# 15(S)-HEPE

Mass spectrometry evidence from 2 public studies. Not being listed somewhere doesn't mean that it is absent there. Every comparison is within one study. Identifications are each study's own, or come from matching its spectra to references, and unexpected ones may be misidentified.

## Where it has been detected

cerebrospinal fluid (Homo sapiens) [1 study]
colon (Rattus norvegicus) [1 study]
blood plasma (Rattus norvegicus) [1 study]

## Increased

blood plasma of male F344 Pirc rats | EPA-FFA vs control diet | 8.6× (n=7)
blood plasma of male F344 Pirc rats | low-dose TP-252 vs control diet | 13× (n=7)
blood plasma of male F344 Pirc rats | high-dose TP-252 vs control diet | 15× (n=7)
blood plasma of male F344 Pirc rats | high-dose TP-252 plus naproxen vs control diet | 13× (n=7)
tumor-adjacent normal colon of male F344 Pirc rats | EPA-FFA vs control diet | 6.5× (n=7)
tumor-adjacent normal colon of male F344 Pirc rats | low-dose TP-252 vs control diet | 6.8× (n=7)
tumor-adjacent normal colon of male F344 Pirc rats | high-dose TP-252 vs control diet | 21× (n=7)
tumor-adjacent normal colon of male F344 Pirc rats | high-dose TP-252 plus naproxen vs control diet | 11× (n=7)